mltB – Membrane-bound lytic murein transglycosylase B, Escherichia coli [P41052]

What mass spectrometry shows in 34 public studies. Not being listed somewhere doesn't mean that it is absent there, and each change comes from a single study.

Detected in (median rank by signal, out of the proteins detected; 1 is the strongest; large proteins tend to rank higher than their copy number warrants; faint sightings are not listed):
- cultured cells | #1200 of 2000 (25 studies, middle half 1000 to 1400)
- cultured cells (Escherichia coli with Escherichia phage hildybeyeler) | #1500 of 2400 (1 study)
- biofilm | #1600 of 2400 (1 study)
- cultured cells (Escherichia coli with Escherichia virus T7) | #1800 of 2700 (1 study)

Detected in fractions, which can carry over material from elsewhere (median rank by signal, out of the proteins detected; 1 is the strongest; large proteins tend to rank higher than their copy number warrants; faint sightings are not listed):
- cultured cells, extracellular vesicles | #140 of 580 (1 study)
- cultured cells, membrane vesicles, gradient fraction 10 | #230 of 1100 (1 study)
- cultured cells, membrane vesicles | #300 of 1500 (1 study)
- cultured cells, membrane vesicles, gradient fraction 8 | #420 of 2000 (1 study)
- cultured cells, insoluble fraction | #440 of 2100 (1 study)
- cultured cells, membrane vesicles, gradient fraction 7 | #470 of 2000 (1 study)
- cultured cells, membrane vesicles, gradient fraction 11 | #460 of 1900 (1 study)

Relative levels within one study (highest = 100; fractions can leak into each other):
- fractions of cultured cells: membrane vesicles 100, membrane vesicles, gradient fraction 10 98, membrane vesicles, gradient fraction 8 90, membrane vesicles, gradient fraction 7 77, down to membrane vesicles, gradient fraction 3 8
- fractions of cultured cells: Tris/SDS-soluble fraction 100

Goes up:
- recA deletion vs wild type, both treated with ciprofloxacin, in Escherichia coli clinical isolate FI14 cultures in LB medium: 1.6-fold (n=6)

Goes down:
- 90 min outgrowth vs stationary phase (0 min), in Escherichia coli K-12 cells growing in LB: 2.2-fold (n=2)
- exponential phase vs lag phase, in Escherichia coli K-12 DH5α cells grown in M9LB medium: 1.3-fold (n=3)
- hfq deletion vs wild type, in Escherichia coli K-12 MG1655 cells grown in Gutnick minimal medium and nitrogen-starved for 24 h: 2.2-fold (n=3)

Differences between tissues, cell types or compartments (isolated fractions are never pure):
- Tris/SDS-soluble fraction vs Tris-soluble fraction, in Escherichia coli K-12 MG1655 cells grown in LB to early stationary phase: quantified only in SDS-soluble (n=3)
- outer membrane vesicles vs parent whole bacteria, in Escherichia coli cultured cells: quantified only in OMVs (n=3)